Mus musculus Ndufa3 – NADH dehydrogenase [ubiquinone] 1 alpha subcomplex subunit 3 [Q9CQ91]

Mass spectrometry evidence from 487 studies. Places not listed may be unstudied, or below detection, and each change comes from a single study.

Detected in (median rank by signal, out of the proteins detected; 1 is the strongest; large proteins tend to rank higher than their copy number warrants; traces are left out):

- cardiomyocytes | rank 260 of 3400 (4 studies, 180 to 360)
- left ventricle | rank 330 of 4700 (6 studies, 130 to 1000)
- kidney tubules | rank 420 of 6100 (2 studies)
- muscle-tendon junction | rank 320 of 3400 (1 study)
- right ventricle | rank 480 of 4800 (4 studies, 150 to 960)
- heart infarct border zone | rank 370 of 2900 (1 study)
- IMG microglial cells | rank 700 of 8100 (1 study)
- hepatoma cells | rank 730 of 8600 (1 study)
- skeletal muscle fibers | rank 280 of 1200 (2 studies, 250 to 300)
- heart | rank 470 of 3400 (33 studies, middle half 270 to 600)
- brain endothelial cells | rank 580 of 4900 (2 studies, 230 to 920)
- peritoneal macrophages | rank 710 of 6800 (1 study)
- hippocampal CA pyramidal cell layer | rank 540 of 3800 (1 study)
- brown adipose tissue | rank 550 of 3800 (12 studies, middle half 450 to 800)
- tibialis anterior muscle | rank 460 of 2500 (2 studies, 350 to 560)
- adipose tissue | rank 740 of 6500 (1 study)
- soleus muscle | rank 600 of 4200 (7 studies, 330 to 1200)
- skeletal muscle | rank 570 of 3200 (14 studies, middle half 430 to 860)
- splenic red pulp macrophages | rank 850 of 6400 (1 study)
- quadriceps muscle | rank 610 of 3100 (3 studies, 520 to 940)
- extensor digitorum longus muscle | rank 640 of 3400 (2 studies, 260 to 1000)
- hypothalamus | rank 870 of 6000 (7 studies, 320 to 1600)
- cerebellum | rank 780 of 4800 (6 studies, 240 to 3400)
- cortex | rank 570 of 2500 (5 studies, 120 to 1800)
- dentate gyrus granule cell layer | rank 700 of 3700 (1 study)
- gonadal white adipocytes | rank 1100 of 7600 (1 study)
- Purkinje cells | rank 660 of 2600 (1 study)
- intestinal epithelial cells | rank 1100 of 7300 (1 study)
- right atrium | rank 970 of 5500 (2 studies, 380 to 1600)
- intestinal juice | rank 250 of 360 (1 study)
- left atrium | rank 970 of 5300 (2 studies, 430 to 1500)
- spinal cord stem cell cultures | rank 1200 of 7700 (1 study)
- stomach | rank 1200 of 8000 (2 studies, 1000 to 1400)
- hepatocytes | rank 1100 of 6600 (3 studies, 1100 to 1400)
- kidney | rank 990 of 4800 (24 studies, middle half 530 to 1400)
- kidney cortex | rank 590 of 1700 (1 study)
- oocytes | rank 970 of 3900 (2 studies, 610 to 1300)
- spinal cord | rank 910 of 3400 (4 studies, 390 to 1900)
- astrocytes | rank 1300 of 6200 (1 study)
- triceps brachii muscle | rank 730 of 2000 (1 study)
- pancreas | rank 1400 of 7400 (2 studies, 1400 to 1500)
- diaphragm | rank 1300 of 6100 (1 study)
- striatum | rank 1300 of 5700 (5 studies, 720 to 3000)
- muscle | rank 1100 of 3500 (2 studies, 670 to 1400)
- intestine | rank 1600 of 7600 (3 studies, 1400 to 3100)
- tendon | rank 1100 of 3600 (1 study)
- small intestine | rank 1500 of 6900 (1 study)
- gastrocnemius muscle | rank 1100 of 3400 (5 studies, 310 to 1400)
- brain | rank 1400 of 5500 (34 studies, middle half 1000 to 2200)
- subcutaneous white adipose tissue | rank 1600 of 6900 (2 studies)
- gastric epithelial cells | rank 1300 of 4400 (1 study)
- hippocampus | rank 1300 of 4300 (35 studies, middle half 880 to 1900)
- hematopoietic progenitor cells | rank 1600 of 6600 (1 study)
- submandibular gland | rank 1200 of 3900 (1 study)
- glomerulus | rank 1600 of 6300 (3 studies, 610 to 2100)
- colon | rank 1700 of 7500 (5 studies, 1100 to 2400)
- testis | rank 1800 of 7200 (5 studies, 1100 to 5900)
- olfactory bulb | rank 1200 of 3200 (2 studies, 740 to 1700)
- sperm | rank 1400 of 4200 (3 studies, 1100 to 1800)
- colon epithelial cells | rank 1700 of 5800 (4 studies, 520 to 2900)
- circle of Willis | rank 1400 of 4000 (1 study)
- heart left ventricle | rank 1200 of 2900 (7 studies, 330 to 3100)
- primary hepatocytes | rank 1600 of 4900 (2 studies, 1200 to 1900)
- pancreatic islets | rank 1800 of 5900 (3 studies, 1600 to 2300)
- fetal liver HSPCs | rank 1400 of 3800 (1 study)
- prefrontal cortex | rank 1700 of 5600 (4 studies, 1300 to 2200)
- C2C12 myotubes | rank 1600 of 4700 (2 studies, 770 to 2400)
- pancreatic cancer organoids | rank 1700 of 5100 (1 study)
- γδT17 cells | rank 1800 of 6100 (1 study)
- Th17 cells | rank 1900 of 6000 (1 study)
- cerebral cortex | rank 1800 of 5600 (12 studies, middle half 990 to 2600)
- distal colon | rank 1900 of 6000 (1 study)
- round spermatids | rank 1900 of 6100 (2 studies, 1600 to 2200)
- liver | rank 1800 of 5200 (66 studies, middle half 1200 to 2400)
- thymus | rank 2200 of 7900 (2 studies, 1800 to 2600)
- embryonic cerebral cortex | rank 2000 of 6200 (2 studies, 1500 to 2400)
- proximal colon | rank 1900 of 5900 (1 study)
- Hoxb8-derived macrophages | rank 1800 of 5100 (2 studies, 1500 to 2100)
- jejunum | rank 2100 of 6700 (2 studies)
- intestinal organoids | rank 1700 of 4600 (3 studies, 1400 to 2300)
- neural retina | rank 2000 of 6200 (2 studies, 900 to 3200)
- ovary | rank 2200 of 6900 (2 studies, 2000 to 2300)
- spermatogonia | rank 2300 of 7300 (1 study)
- corpus callosum | rank 1900 of 5100 (2 studies)
- subcutaneous adipose tissue | rank 2100 of 6200 (2 studies, 1600 to 2700)
- motor cortex | rank 1200 of 2100 (1 study)
- retina | rank 1800 of 4500 (9 studies, middle half 1300 to 2200)
- ileum | rank 2200 of 6100 (1 study)
- RIL-175 cells | rank 1200 of 1900 (1 study)
- calvarial osteoblasts | rank 2000 of 4800 (1 study)
- dentate gyrus | rank 1800 of 3800 (2 studies, 1600 to 1900)
- rectus femoris muscle | rank 1500 of 2700 (1 study)
- ventral tegmental area | rank 1700 of 3200 (1 study)
- spleen | rank 2600 of 8200 (6 studies, 1800 to 4900)
- visceral adipose tissue | rank 2300 of 6300 (2 studies, 1800 to 2900)
- BV-2 cells | rank 2500 of 7100 (2 studies, 1500 to 3400)
- epididymal white adipose tissue | rank 2200 of 5500 (4 studies, 1400 to 2900)
- sublingual gland | rank 1800 of 3900 (1 study)
- thalamus | rank 2900 of 8800 (1 study)
- Hepa 1-6 cells | rank 2400 of 6100 (2 studies, 930 to 3900)
- colon epithelium (Mus musculus with Citrobacter rodentium) | rank 2500 of 6300 (1 study)
- cortical neurons | rank 2400 of 5800 (6 studies, 1400 to 4300)
- neural stem cells | rank 2000 of 4000 (3 studies, 1900 to 2000)
- full-grown oocytes | rank 1900 of 3400 (1 study)
- blastocyst | rank 2100 of 4200 (1 study)
- prostate | rank 1800 of 3100 (2 studies, 1700 to 1900)
- aorta | rank 2200 of 4200 (2 studies, 2000 to 2500)
- dorsal root ganglion | rank 3000 of 7600 (2 studies, 1500 to 4500)
- lung | rank 2800 of 6500 (10 studies, middle half 2100 to 3600)
- spermatocytes | rank 2900 of 7000 (1 study)
- cardiac outflow tract | rank 2800 of 6200 (1 study)
- pancreatic cancer cells | rank 3000 of 7100 (1 study)
- Y1 cells | rank 2100 of 3400 (1 study)
- embryonic stem cells | rank 2800 of 6400 (9 studies, middle half 2200 to 3400)
- neuroblastoma tumor | rank 3200 of 8200 (2 studies, 3000 to 3500)
- pancreatic epithelial cells | rank 2700 of 5400 (1 study)
- forepaw | rank 2200 of 3500 (1 study)
- microglia | rank 2900 of 6300 (5 studies, 2300 to 4600)
- Hoxb8 progenitor cells | rank 2500 of 4800 (1 study)
- E0771 cells | rank 2900 of 6000 (1 study)
- bone marrow pro/pre-B cells | rank 2400 of 4200 (1 study)
- back skin | rank 2300 of 3600 (1 study)
- RAW264.7 cells | rank 2700 of 4900 (1 study)
- cultured hippocampal neurons | rank 2500 of 4400 (1 study)
- small intestine epithelium | rank 2500 of 4200 (2 studies, 2400 to 2700)
- GT1-7 cells | rank 2400 of 3700 (1 study)
- cortico-hippocampal neurons | rank 2500 of 4000 (1 study)
- N9 microglia | rank 3200 of 6300 (1 study)
- primary myoblasts | rank 2600 of 4100 (1 study)
- Ba/F3 cells | rank 3000 of 5300 (2 studies, 2700 to 3300)
- Paneth cells | rank 2800 of 4600 (1 study)
- CD8+ T cells | rank 3400 of 6700 (7 studies, 1900 to 4800)
- cecum | rank 2800 of 4200 (1 study)
- Paneth cells (Mus musculus with Salmonella enterica) | rank 3000 of 4600 (1 study)
- lung tumor | rank 3000 of 4400 (1 study)
- CD4+ T cells | rank 3900 of 7100 (4 studies, 1800 to 4700)
- muscle stem cells | rank 3500 of 5900 (2 studies, 2600 to 4500)
- fibroblasts | rank 4100 of 7900 (1 study)
- skin fibroblasts | rank 3400 of 5400 (1 study)
- embryonic fibroblasts | rank 3800 of 6500 (9 studies, middle half 2700 to 4100)
- lung fibroblasts | rank 4000 of 7100 (1 study)
- NIH-3T3 cells | rank 3900 of 6800 (1 study)
- colon (Mus musculus with Citrobacter rodentium) | rank 3300 of 4700 (1 study)
- T cells | rank 4000 of 6800 (2 studies, 3100 to 4800)
- hippocampal graft (Homo sapiens with Mus musculus) | rank 4200 of 7600 (1 study)
- anterior presomitic mesoderm | rank 4300 of 7500 (1 study)
- posterior presomitic mesoderm | rank 4400 of 7400 (1 study)
- cortical astrocytes | rank 4200 of 6500 (1 study)
- cytotoxic T cells | rank 4300 of 6800 (2 studies, 4200 to 4400)
- spinal cord macrophages | rank 5000 of 8400 (1 study)
- lymph node T cells | rank 4700 of 7000 (1 study)
- liver sinusoidal endothelial cells | rank 4500 of 6500 (1 study)
- somites | rank 4900 of 7500 (1 study)
- forebrain | rank 5000 of 7600 (1 study)
- primary neurons | rank 5900 of 9200 (1 study)
- kidney glomerulus | rank 6000 of 8800 (1 study)

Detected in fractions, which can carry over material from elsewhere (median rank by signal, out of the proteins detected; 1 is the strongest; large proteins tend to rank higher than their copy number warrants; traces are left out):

- skeletal muscle, mitochondria | rank 170 of 1000 (1 study)
- heart, mitochondria | rank 160 of 890 (10 studies, middle half 140 to 180)
- brain, mitochondria | rank 320 of 2500 (2 studies, 290 to 360)
- brown adipose tissue, mitochondria | rank 220 of 1100 (4 studies, 170 to 530)
- kidney, mitochondria | rank 290 of 1600 (1 study)
- inferior colliculus, synaptosome-enriched P2 fraction | rank 510 of 4700 (1 study)
- striatum, synaptic membranes | rank 440 of 3000 (1 study)
- hippocampus, autophagic vesicles | rank 350 of 1800 (1 study)
- heart, membranes | rank 610 of 3800 (2 studies, 78 to 1100)
- brain and spinal cord, myelin | rank 660 of 4400 (1 study)
- liver, membranes | rank 600 of 3500 (1 study)
- brain, synaptoneurosomes | rank 660 of 4300 (1 study)
- liver, mitochondria | rank 410 of 1500 (2 studies, 370 to 450)
- striatum, synaptosomes | rank 950 of 7800 (1 study)
- cerebral cortex, synaptosomes | rank 960 of 8100 (1 study)
- kidney tubular epithelial cells, mitochondria | rank 410 of 1400 (1 study)
- synaptosomes | rank 610 of 3000 (1 study)
- hippocampus, synaptosomes | rank 910 of 6600 (2 studies, 780 to 1000)
- cortical neuron soma, soma | rank 860 of 5800 (1 study)
- spinal cord, insoluble fraction | rank 820 of 3800 (1 study)
- prefrontal cortex, synaptic membranes | rank 820 of 3100 (1 study)
- brown adipocytes, mitochondria | rank 890 of 3200 (1 study)
- skeletal muscle, soluble fraction | rank 890 of 3100 (1 study)
- embryonic stem cells, nucleus | rank 2000 of 6700 (1 study)
- cerebral cortex, synaptoneurosomes | rank 2400 of 8600 (1 study)

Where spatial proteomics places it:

- mitochondrion | kidney, liver, tibialis anterior muscle, E14TG2a cells

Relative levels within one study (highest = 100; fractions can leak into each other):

- heart mitochondria 100, liver mitochondria 28, kidney mitochondria 25, brown adipose tissue mitochondria 21
- kidney 100
- muscle-tendon junction 100, skeletal muscle 94, tendon 17
- BV-2 cells 100, microglia 20, cultured microglia 5
- kidney 100, brain 63, liver 48
- dorsal spinal cord 100, paw skin 19, dorsal root ganglion 10, sciatic nerve 8
- fractions of 4T1 cells: blebbisomes 100, 2800 g pellet 53, motile vesicles 47, large extracellular vesicles 17, down to small extracellular vesicles 1

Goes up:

- angiotensin II infusion vs saline — aorta segments of adult male Ldlr-/- mice — 1.9-fold (n=48)
- LPS + IL-4 stimulation vs naive — primary B cells from mouse lymph nodes, activated in culture — quantified only in LPS + IL-4 (n=3)
- activated vs naive — primary B cells from mouse lymph nodes — quantified only in Activated control (n=3)
- voluntary wheel running vs sedentary, female mice at ZT4 — biceps femoris muscle of young mice — 1.5-fold (n=3)
- 4 weeks vs 1 week of age — brain of C57BL/6J mice — 2.7-fold (n=9)
- 12 weeks high-fat diet vs chow diet, in wild type — brown adipose tissue of mice — 1.8-fold (n=4)
- CYLD-deficient vs wild-type, day 3 of reprogramming — mouse embryonic fibroblasts and early iPSC colonies during reprogramming with Yamanaka factors — 2.6-fold (n=3)
- LPS (6 h) vs untreated, in MARCKS knockout cells — immortalized mouse macrophages with CRISPR MARCKS knockout — 4.2-fold (n=3)
- 4 weeks vs 1 week of age — kidney of C57BL/6J mice — 2.8-fold (n=10)
- lanifibranor (30 mg/kg, 21 days) vs vehicle — liver of female Lal-/- (lysosomal acid lipase-deficient) mice — 2.9-fold (n=4)
- p62 T352A knock-in vs p62 wild type, both with hepatocyte Atg7 knockout — cytoplasmic fraction of livers from 3-month-old C57BL/6 mice — 3.5-fold
- IgE and IL-33 vs untreated — cultured primary mouse mast cells — 1.8-fold (n=4)
- cold (5 °C) vs thermoneutral (30 °C), 3 weeks — subcutaneous white adipose tissue of male C57BL/6J mice — 4.3-fold (n=5)
- NHWD870 (4 mg/kg, 3 weeks) vs untreated — testis of six-week-old male C57 mice — 1.4-fold (n=3)

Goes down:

- germline Ucp1 knockout vs wild type — brown adipose tissue of adult mice — 1.9-fold (n=8)
- 24 h starvation vs untreated — cultured Kras-driven mouse cancer cells (PMXS vector control line) — 1.3-fold (n=3)
- FOXK1 overexpression vs empty vector, both activated with CD3/CD28 for 48 h — primary CD4+ T cells from mice transduced with a Foxk1 vector vs primary CD4+ T cells from mice transduced with an empty vector — 2.1-fold (n=4)
- CD3/CD28 activation for 48 h vs non-stimulated, empty vector — primary CD4+ T cells from mice transduced with an empty vector — 1.8-fold (n=4)
- CD3/CD28 stimulation for 48 h vs not stimulated, Foxk1 knockout — CD8+ T cells from wild-type mice — 3.7-fold (n=4)
- insulin glargine vs vehicle, in Atm knockout — cerebellum of adult mice — 2.5-fold (n=3)
- wild-type C. rodentium-attached cells (6 dpi) vs uninfected — EpCAM+ colonic epithelial cells sorted from distal colon of C57BL/6 mice — 1.5-fold (n=3)
- CRM12 C. rodentium-attached cells (6 dpi) vs uninfected — EpCAM+ colonic epithelial cells sorted from distal colon of C57BL/6 mice — 1.5-fold (n=3)
- Usp30 knockout vs wild type, IL-2 maintained — in vitro activated cytotoxic T lymphocytes from mouse, maintained in IL-2 — 13-fold (n=4)
- Usp30 knockout vs wild type, both restimulated with anti-CD3 for 4.5 h — in vitro activated cytotoxic T lymphocytes from mouse, maintained in IL-2 — 3.6-fold (n=4)
- Usp30 knockout vs wild type, both restimulated with anti-CD3 for 4.5 h plus cycloheximide — in vitro activated cytotoxic T lymphocytes from mouse, maintained in IL-2 — 4.1-fold (n=4)
- CHIR99021 only (PD0325901 withdrawn) for 1 day vs 2iL — mouse E14Tg2a embryonic stem cells — quantified only in 2iL control (n=3)
- CHIR99021 only (PD0325901 withdrawn) for 3 days vs 2iL — mouse E14Tg2a embryonic stem cells — quantified only in 2iL control (n=3)
- epiblast-like cells (48 h differentiation) vs naive embryonic stem cells, both wild type — epiblast-like cells differentiated for 48 h from mouse J1 embryonic stem cells vs naive mouse J1 embryonic stem cells cultured in 2i/LIF — 1.9-fold (n=3)
- medium from Atg7 knockout adipocytes vs medium from wild type adipocytes, both on high-fat diet — medium conditioned for 24 h by gonadal white adipose tissue adipocytes from high-fat-diet-fed mice — 1.7-fold (n=4)
- Ssbp1 knockout vs control — ultrapure mitochondria isolated from hearts of 11-week-old mice — 3.2-fold (n=5)
- Ssbp1 knockout vs control — ultrapure mitochondria isolated from hearts of 17-week-old mice — 3.1-fold (n=5)
- heterozygous Chchd10 mutant knock-in vs wild type — heart tissue of mice — 2.2-fold (n=4)
- Polrmt knockout vs control — Percoll-purified mitochondria from hearts of mice — 2.8-fold (n=9)
- Mterf4 knockout vs control — Percoll-purified mitochondria from hearts of mice — 5.5-fold (n=4)
- Lrpprc knockout vs control — Percoll-purified mitochondria from hearts of mice — 1.6-fold (n=3)
- Twnk knockout vs control — Percoll-purified mitochondria from hearts of mice — 4-fold (n=3)
- Ant1 knockout vs wild type — hearts of C57BL/6J mice — 8.3-fold (n=3)
- Barth syndrome model vs wild type, both given solvent — heart tissue of mice — 2.4-fold (n=3)
- Rbm20-R636Q homozygous (DCM) vs wild type, both given PBS — hearts of mice — 1.4-fold (n=4)
- cardiomyocyte Rhot1/2 knockout vs control, at 4 weeks of age — left ventricular heart tissue of mice with cardiomyocyte-selective Rhot1/2 deletion or controls — 1.9-fold (n=6)
- day 4 neutrophils vs day 0 progenitors, control cells — neutrophils differentiated from mouse Hoxb8 cells for 4 days vs mouse Hoxb8 cell-derived progenitors, before differentiation — quantified only in d0 control (n=3)
- high-fat diet-induced obesity vs chow-fed control — inguinal white adipose tissue of adult male C57BL/6J mice — 2.5-fold (n=5)
- wild-type Citrobacter rodentium infection vs uninfected — intestinal epithelial cells isolated from the colon of mice — 1.3-fold (n=2)
- unilateral ureteral obstruction vs sham operation — kidney of adult mice — 12-fold (n=5)
- SEKI melanoma xenograft cachexia vs tumour-free controls, females — liver of BALB/c nude mice — 1.4-fold (n=2)
- IMT vs vehicle, both on a chow diet — liver tissue of adult male C57BL/6N mice on a chow diet — 2.3-fold (n=3)
- IMT vs vehicle, both on a high-fat diet — liver tissue of adult male C57BL/6N mice on a high-fat diet — 2.2-fold (n=3)
- IMT vs vehicle, both on a chow diet — ultrapure mitochondria isolated from liver of adult male C57BL/6N mice on a chow diet — 2.3-fold (n=3)
- IMT vs vehicle, both on a high-fat diet — ultrapure mitochondria isolated from liver of adult male C57BL/6N mice on a high-fat diet — 3.1-fold (n=3)
- hepatocyte-specific Atg7 knockout vs control — cytoplasmic fraction of livers from 3-month-old C57BL/6 mice — 4-fold
- hepatocyte Atg7 knockout with p62 S351A vs control — cytoplasmic fraction of livers from 3-month-old C57BL/6 mice — 2.6-fold
- Neisseria OMVs (50 µg/mL, 24 h) vs PBS — mouse macrophages in culture — 2.2-fold (n=3)
- postnatal day 15 vs day 10 — oocytes isolated from mouse ovaries — 2-fold (n=6)
- Pkp2 conditional knockout vs control — right ventricle of mice — 2.2-fold (n=5)
- CAG-TFAM overexpression vs control — skeletal muscle of C57BL/6N mice — 3-fold (n=4)
- homozygous R349P desmin knock-in vs wild type, type I fibers — laser-microdissected type I fibers of soleus and tibialis anterior muscle from mice — 2-fold (n=3)
- PolgA mtDNA mutator vs wild type, both sedentary — striatum of 30-week-old male mice — 1.3-fold (n=4)
- high-fat diet vs control diet — visceral white adipose tissue of adult male C57BL/6 mice — 2.3-fold (n=6)

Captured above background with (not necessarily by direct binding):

- PSD95 intrabody-TurboID vs control TurboID, wild-type mice, 6 months — biotinylated proteins captured from hippocampal CA1 pyramidal neurons of mice — 2.4-fold (n=4)
- PSD95 intrabody-TurboID vs control TurboID — biotinylated proteins captured from hippocampal CA1 pyramidal neurons of mice — 2.9-fold (n=4)

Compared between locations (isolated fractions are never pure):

- MoVes vs small EVs — extracellular vesicles from mouse 4T1 breast cancer cells — 110-fold higher (n=3)
- MoVes vs large EVs — extracellular vesicles from mouse 4T1 breast cancer cells — 2.2-fold higher (n=3)
- dorsal spinal cord vs dorsal root ganglia — Mus musculus — 11-fold higher (n=6)
- heart vs brown adipose tissue — Mus musculus mitochondria — 4.5-fold higher (n=5)
- kidney vs brain — Mus musculus — 1.6-fold higher (n=2)
- liver vs heart — Mus musculus mitochondria — 3-fold lower (n=5)
- liver vs brain — Mus musculus — 1.3-fold lower (n=2)
- lung vs kidney — Mus musculus — quantified only in kidney (n=3)
- lung vs liver, ZT10 — Mus musculus nuclear extract — 2.8-fold lower (n=3)
- nucleus vs cytosol — mouse neural stem cells — 2.4-fold higher (n=4)
- right atrium vs right ventricle — heart tissue of mice — 2.5-fold lower (n=3)
- tendon vs central muscle — soleus muscle of mice, dissected into parts — 5.4-fold lower (n=4)
- tendon vs muscle-tendon junction — soleus muscle of mice, dissected into parts — 6.3-fold lower (n=4)